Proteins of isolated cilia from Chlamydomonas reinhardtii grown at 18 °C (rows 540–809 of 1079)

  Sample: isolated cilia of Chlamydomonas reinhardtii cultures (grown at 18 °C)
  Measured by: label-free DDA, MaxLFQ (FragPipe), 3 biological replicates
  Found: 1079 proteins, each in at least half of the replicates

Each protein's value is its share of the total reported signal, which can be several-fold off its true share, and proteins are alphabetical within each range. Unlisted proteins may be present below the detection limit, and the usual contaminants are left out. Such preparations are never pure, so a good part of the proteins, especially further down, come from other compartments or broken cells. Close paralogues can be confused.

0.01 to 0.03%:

| gene | protein |
| --- | --- |
| CHLREDRAFT_126059 | Small ribosomal subunit protein uS2 |
| CHLRE_01g000900v5 | Uncharacterized protein |
| CHLRE_01g001100v5 | Uncharacterized protein |
| CHLRE_01g001983v5 | Uncharacterized protein |
| CHLRE_01g003524v5 | Calmodulin |
| CHLRE_01g004250v5 | Dynein light chain Tctex1 |
| CHLRE_01g004550v5 | SAM domain-containing protein |
| CHLRE_01g009850v5 | Uncharacterized protein |
| CHLRE_01g011000v5 | Uncharacterized protein |
| CHLRE_01g013700v5 | Uncharacterized protein |
| CHLRE_01g016514v5 | Dihydrolipoyl dehydrogenase |
| CHLRE_01g019250v5 | NAD-dependent epimerase/dehydratase domain-containing protein |
| CHLRE_01g019900v5 | Uncharacterized protein |
| CHLRE_01g022750v5 | Uncharacterized protein |
| CHLRE_01g025250v5 | riboflavin kinase |
| CHLRE_01g026550v5 | T-complex protein 1 subunit eta |
| CHLRE_01g029350v5 | Uncharacterized protein |
| CHLRE_01g029800v5 | Uncharacterized protein |
| CHLRE_01g030500v5 | Guanylate cyclase domain-containing protein |
| CHLRE_01g033000v5 | TIR domain-containing protein |
| CHLRE_01g034500v5 | Uncharacterized protein |
| CHLRE_01g040600v5 | Uncharacterized protein |
| CHLRE_01g042750v5 | Aconitate hydratase, mitochondrial |
| CHLRE_01g051050v5 | EF-hand domain-containing protein |
| CHLRE_01g053000v5 | Glycerol-3-phosphate dehydrogenase [NAD(+)] |
| CHLRE_01g055408v5 | acetate--CoA ligase |
| CHLRE_01g068012v5 | Pentacotripeptide-repeat region of PRORP domain-containing protein |
| CHLRE_02g073500v5 | Trichohyalin-plectin-homology domain-containing protein |
| CHLRE_02g074650v5 | ACB domain-containing protein |
| CHLRE_02g076350v5 | Vacuolar proton pump subunit B |
| CHLRE_02g077300v5 | rRNA 2'-O-methyltransferase fibrillarin |
| CHLRE_02g078100v5 | Eukaryotic translation initiation factor 5B |
| CHLRE_02g080700v5 | Uncharacterized protein |
| CHLRE_02g083800v5 | NAD(P)-binding domain-containing protein |
| CHLRE_02g087000v5 | MYND-type domain-containing protein |
| CHLRE_02g087600v5 | Uncharacterized protein |
| CHLRE_02g098450v5 | Elongation factor Tu, chloroplastic |
| CHLRE_02g110350v5 | C2 domain-containing protein |
| CHLRE_02g112200v5 | Ion transport domain-containing protein |
| CHLRE_02g115200v5 | Large ribosomal subunit protein uL15/eL18 domain-containing protein |
| CHLRE_02g141400v5 | phosphoenolpyruvate carboxykinase (ATP) |
| CHLRE_02g142166v5 | PAS domain-containing protein |
| CHLRE_02g145850v5 | Uncharacterized protein |
| CHLRE_03g143827v5 | Uncharacterized protein |
| CHLRE_03g146127v5 | Cilia-and flagella-associated protein 96 |
| CHLRE_03g156700v5 | Uncharacterized protein |
| CHLRE_03g157300v5 | poly(A)-specific ribonuclease |
| CHLRE_03g159350v5 | Nephrocystin 3-like N-terminal domain-containing protein |
| CHLRE_03g160500v5 | Lysine--tRNA ligase |
| CHLRE_03g164600v5 | Plasma membrane ATPase |
| CHLRE_03g166800v5 | PLAT domain-containing protein |
| CHLRE_03g172300v5 | CR057 protein |
| CHLRE_03g176600v5 | Uncharacterized protein |
| CHLRE_03g178350v5 | EF-hand domain-containing protein |
| CHLRE_03g181250v5 | NAD(P)-binding domain-containing protein |
| CHLRE_03g182150v5 | TPM domain-containing protein |
| CHLRE_03g182750v5 | Phospholipase B-like |
| CHLRE_03g185250v5 | Starch synthase, chloroplastic/amyloplastic |
| CHLRE_03g191050v5 | GTP-binding nuclear protein |
| CHLRE_03g194400v5 | Eukaryotic translation initiation factor 3 subunit I |
| CHLRE_03g197500v5 | EF-hand domain-containing protein |
| CHLRE_03g198000v5 | PPM-type phosphatase domain-containing protein |
| CHLRE_03g199871v5 | Uncharacterized protein |
| CHLRE_03g199900v5 | eIF-4F 25 kDa subunit |
| CHLRE_03g200950v5 | Uncharacterized protein |
| CHLRE_03g212305v5 | Uncharacterized protein |
| CHLRE_04g214500v5 | Isocitrate dehydrogenase [NADP] |
| CHLRE_04g217908v5 | Uncharacterized protein |
| CHLRE_04g217921v5 | Coatomer subunit beta |
| CHLRE_04g222000v5 | Nephrocystin 3-like N-terminal domain-containing protein |
| CHLRE_04g224650v5 | Importin subunit alpha |
| CHLRE_05g233050v5 | Uncharacterized protein |
| CHLRE_05g233305v5 | Uncharacterized protein |
| CHLRE_05g234637v5 | Uncharacterized protein |
| CHLRE_05g241950v5 | Uncharacterized protein |
| CHLRE_05g243801v5 | Uncharacterized protein |
| CHLRE_05g245950v5 | Dynamin-related GTPase |
| CHLRE_05g247851v5 | Granulins domain-containing protein |
| CHLRE_06g250250v5 | V-type proton ATPase subunit C |
| CHLRE_06g250902v5 | methionine synthase |
| CHLRE_06g258800v5 | Pherophorin domain-containing protein |
| CHLRE_06g259150v5 | Elongation factor Tu |
| CHLRE_06g261500v5 | GST N-terminal domain-containing protein |
| CHLRE_06g264050v5 | Ysc84 actin-binding domain-containing protein |
| CHLRE_06g273300v5 | threonine--tRNA ligase |
| CHLRE_06g273700v5 | Photosystem II stability/assembly factor |
| CHLRE_06g278162v5 | Pherophorin-C3 protein |
| CHLRE_06g278169v5 | Uncharacterized protein |
| CHLRE_06g278239v5 | RRM domain-containing protein |
| CHLRE_06g278300v5 | ALA-interacting subunit |
| CHLRE_06g279100v5 | Protein dpy-30 homolog |
| CHLRE_06g282000v5 | starch synthase |
| CHLRE_06g293900v5 | UBX domain-containing protein |
| CHLRE_06g297850v5 | AAA+ ATPase domain-containing protein |
| CHLRE_06g298500v5 | Uncharacterized protein |
| CHLRE_06g307900v5 | Uncharacterized protein |
| CHLRE_06g308000v5 | Uncharacterized protein |
| CHLRE_06g308650v5 | Uncharacterized protein |
| CHLRE_07g313850v5 | EF-hand domain-containing protein |
| CHLRE_07g317850v5 | Uncharacterized protein |
| CHLRE_07g322550v5 | FAM194 C-terminal domain-containing protein |
| CHLRE_07g325400v5 | 3-isopropylmalate dehydrogenase |
| CHLRE_07g328350v5 | MORN repeat-containing protein 3 |
| CHLRE_07g328850v5 | non-specific serine/threonine protein kinase |
| CHLRE_07g330750v5 | Pherophorin domain-containing protein |
| CHLRE_07g337582v5 | Magnesium transporter MgtE intracellular domain-containing protein |
| CHLRE_07g344400v5 | Phosphoglycerate dehydrogenase |
| CHLRE_08g358528v5 | Cilia- and flagella-associated protein 157 |
| CHLRE_08g359350v5 | Biotin carboxylase |
| CHLRE_08g359750v5 | Uncharacterized protein |
| CHLRE_08g364000v5 | Uncharacterized protein |
| CHLRE_09g386700v5 | Kinesin-like protein |
| CHLRE_09g387726v5 | Aspartate aminotransferase |
| CHLRE_09g388467v5 | Guanosine nucleotide diphosphate dissociation inhibitor |
| CHLRE_09g390763v5 | Uncharacterized protein |
| CHLRE_09g391023v5 | Serine/threonine-protein phosphatase |
| CHLRE_09g391801v5 | Peptidase M43 pregnancy-associated plasma-A domain-containing protein |
| CHLRE_09g393200v5 | Uncharacterized protein |
| CHLRE_09g393700v5 | Peptidase M11 gametolysin domain-containing protein |
| CHLRE_09g394065v5 | SAP domain-containing protein |
| CHLRE_09g399215v5 | EF-hand domain-containing protein |
| CHLRE_09g400650v5 | 40S ribosomal protein S6 |
| CHLRE_09g415650v5 | Uncharacterized protein |
| CHLRE_10g417700v5 | Uncharacterized protein |
| CHLRE_10g418150v5 | Calponin-homology (CH) domain-containing protein |
| CHLRE_10g421950v5 | WW domain-containing protein |
| CHLRE_10g424600v5 | DUF4476 domain-containing protein |
| CHLRE_10g429750v5 | PAS domain-containing protein |
| CHLRE_10g430700v5 | Uncharacterized protein |
| CHLRE_10g433450v5 | Uncharacterized protein |
| CHLRE_10g436550v5 | Uncharacterized protein |
| CHLRE_10g439850v5 | Transmembrane 9 superfamily member |
| CHLRE_10g442650v5 | DNA helicase |
| CHLRE_10g443550v5 | protein-serine/threonine phosphatase |
| CHLRE_10g444700v5 | 1,4-alpha-glucan branching enzyme |
| CHLRE_10g451950v5 | Aminotransferase class I/classII large domain-containing protein |
| CHLRE_10g458600v5 | Uncharacterized protein |
| CHLRE_10g460100v5 | Uncharacterized protein |
| CHLRE_10g466800v5 | UspA domain-containing protein |
| CHLRE_11g467535v5 | Uncharacterized protein |
| CHLRE_11g467547v5 | glutamate--tRNA ligase |
| CHLRE_11g467617v5 | Uncharacterized protein |
| CHLRE_11g467725v5 | Uncharacterized protein |
| CHLRE_11g468377v5 | Uncharacterized protein |
| CHLRE_11g475600v5 | Uncharacterized protein |
| CHLRE_11g478156v5 | Beta-adaptin appendage C-terminal subdomain domain-containing protein |
| CHLRE_11g482200v5 | Cilia- and flagella-associated protein 299 |
| CHLRE_12g486300v5 | Photosystem I reaction center subunit XI, chloroplastic |
| CHLRE_12g492600v5 | FAS1 domain-containing protein |
| CHLRE_12g500550v5 | VWFA domain-containing protein |
| CHLRE_12g505250v5 | EF-hand domain-containing protein |
| CHLRE_12g509350v5 | EF-hand domain-containing protein |
| CHLRE_12g509750v5 | Uncharacterized protein |
| CHLRE_12g510050v5 | magnesium-protoporphyrin IX monomethyl ester (oxidative) cyclase |
| CHLRE_12g511300v5 | Uncharacterized protein |
| CHLRE_12g511750v5 | Uncharacterized protein |
| CHLRE_12g511850v5 | Protein kinase domain-containing protein |
| CHLRE_12g517050v5 | Uncharacterized protein |
| CHLRE_12g517400v5 | Uncharacterized protein |
| CHLRE_12g521350v5 | Uncharacterized protein |
| CHLRE_12g522350v5 | Tryptophan--tRNA ligase, cytoplasmic |
| CHLRE_12g530650v5 | Glutamine synthetase |
| CHLRE_12g534800v5 | Glycine cleavage system P protein |
| CHLRE_12g538300v5 | Protein kinase domain-containing protein |
| CHLRE_12g541400v5 | Ysc84 actin-binding domain-containing protein |
| CHLRE_12g548100v5 | HECT-type E3 ubiquitin transferase |
| CHLRE_12g549852v5 | Uncharacterized protein |
| CHLRE_12g550400v5 | Uncharacterized protein |
| CHLRE_12g555378v5 | Uncharacterized protein |
| CHLRE_12g558100v5 | Protein arginine N-methyltransferase domain-containing protein |
| CHLRE_12g561350v5 | MYND-type domain-containing protein |
| CHLRE_13g562250v5 | Uncharacterized protein |
| CHLRE_13g562800v5 | EF-hand domain-containing protein |
| CHLRE_13g564500v5 | Uncharacterized protein |
| CHLRE_13g564950v5 | Elongation factor Tu, chloroplastic |
| CHLRE_13g565650v5 | Uncharacterized protein |
| CHLRE_13g566000v5 | Formate--tetrahydrofolate ligase |
| CHLRE_13g571700v5 | Calcium-dependent protein kinase |
| CHLRE_13g573351v5 | Small ribosomal subunit protein uS9c |
| CHLRE_13g582650v5 | Protein kinase domain-containing protein |
| CHLRE_13g586916v5 | Uncharacterized protein |
| CHLRE_13g587050v5 | Eukaryotic release factor 1 |
| CHLRE_13g587550v5 | PAS domain-containing protein |
| CHLRE_13g607300v5 | Mitogen-activated protein kinase |
| CHLRE_13g607350v5 | Carbonic anhydrase |
| CHLRE_14g614300v5 | Inosine-5'-monophosphate dehydrogenase |
| CHLRE_14g616700v5 | Uncharacterized protein |
| CHLRE_14g618300v5 | Uncharacterized protein |
| CHLRE_14g625500v5 | Uncharacterized protein |
| CHLRE_14g626900v5 | Phosphomannomutase |
| CHLRE_14g627650v5 | Translin-associated factor X-interacting protein 1 N-terminal domain-containing protein |
| CHLRE_14g628400v5 | Threonyl/alanyl tRNA synthetase SAD domain-containing protein |
| CHLRE_14g629200v5 | Trichohyalin-plectin-homology domain-containing protein |
| CHLRE_14g630200v5 | Uncharacterized protein |
| CHLRE_15g636600v5 | Uncharacterized protein |
| CHLRE_16g650750v5 | EF-hand domain-containing protein |
| CHLRE_16g655950v5 | Uncharacterized protein |
| CHLRE_16g656200v5 | Uncharacterized protein |
| CHLRE_16g659950v5 | Uncharacterized protein |
| CHLRE_16g661900v5 | ATP-dependent RNA helicase |
| CHLRE_16g662750v5 | Globin |
| CHLRE_16g665850v5 | Uncharacterized protein |
| CHLRE_16g668150v5 | Flagellar associated protein |
| CHLRE_16g672750v5 | K Homology domain-containing protein |
| CHLRE_16g674250v5 | RRM domain-containing protein |
| CHLRE_16g674600v5 | Uncharacterized protein |
| CHLRE_16g678808v5 | Uncharacterized protein |
| CHLRE_16g680000v5 | Uncharacterized protein |
| CHLRE_16g680342v5 | Uncharacterized protein |
| CHLRE_16g682850v5 | Uncharacterized protein |
| CHLRE_16g689871v5 | isoleucine--tRNA ligase |
| CHLRE_16g690431v5 | FAD-binding domain-containing protein |
| CHLRE_16g693204v5 | EF-hand domain-containing protein |
| CHLRE_17g700133v5 | Protein kinase domain-containing protein |
| CHLRE_17g701500v5 | DnaJ-like protein |
| CHLRE_17g705500v5 | Pherophorin domain-containing protein |
| CHLRE_17g713200v5 | Uncharacterized protein |
| CHLRE_17g717900v5 | Pherophorin domain-containing protein |
| CHLRE_17g720050v5 | AAA+ ATPase domain-containing protein |
| CHLRE_17g722350v5 | Uncharacterized protein |
| CHLRE_17g723450v5 | NACHT domain-containing protein |
| CHLRE_17g724400v5 | Uncharacterized protein |
| CHLRE_17g726850v5 | TROVE domain-containing protein |
| CHLRE_17g728800v5 | Isopropylmalate dehydrogenase-like domain-containing protein |
| CHLRE_17g729850v5 | Central apparatus associated protein C1a-18 |
| CHLRE_17g732150v5 | Uncharacterized protein |
| CHLRE_17g742300v5 | glutathione transferase |
| CHLRE_17g746997v5 | alcohol dehydrogenase |
| CHLRE_18g749797v5 | Uncharacterized protein |
| CRD1 | Magnesium-protoporphyrin IX monomethyl ester [oxidative] cyclase 1, chloroplastic |
| Cre01.g023550_4532.1.p |  |
| Cre01.g032300_4532.1.p |  |
| Cre01.g800006_4532.1.p |  |
| Cre02.g080650_4532.1.p |  |
| Cre02.g088200_4532.1.p |  |
| Cre02.g110950_4532.1.p |  |
| Cre02.g116400_4532.1.p |  |
| Cre03.g144807_4532.1.p |  |
| Cre03.g183850_4532.1.p |  |
| Cre04.g800465_4532.1.p |  |
| Cre06.g251600_4532.1.p |  |
| Cre06.g257601_4532.1.p |  |
| Cre06.g309100_4532.1.p |  |
| Cre07.g356350_4532.1.p |  |
| Cre09.g394750_4532.1.p |  |
| Cre09.g410700_4532.1.p |  |
| Cre09.g801069_4532.1.p |  |
| Cre09.g801076_4532.1.p |  |
| Cre11.g467573_4532.1.p |  |
| Cre12.g551250_4532.1.p |  |
| Cre13.g801543_4532.1.p |  |
| Cre15.g638500_4532.1.p |  |
| Cre16.g664550_4532.1.p |  |
| Cre16.g801872_4532.1.p |  |
| Cre16.g801909_4532.1.p |  |
| DRC6 | Dynein regulatory complex subunit 6 |
| DRC8 | Dynein regulatory complex protein 8 |
| FAP73 | Cilia- and flagella-associated protein 73 |
| FAP9 | Intraflagellar transport protein 22 |
| FLA10 | Kinesin-like protein FLA10 |
| IFT25 | Intraflagellar transport protein 25 |
| IFT57 | Intraflagellar transport protein 57 |
| IFT81 | Intraflagellar transport protein 81 |
| PETs | Polyprotein of EF-Ts, chloroplastic |
| Ppc1 | Phosphoenolpyruvate carboxylase 1 |
| PRKA | Phosphoribulokinase, chloroplastic |
| psaD | Photosystem I reaction center subunit II, chloroplastic |
| PSAE | Photosystem I reaction center subunit IV, chloroplastic |
| RSP14 | Radial spoke protein 14 |
| YPTC1 | GTP-binding protein YPTC1 |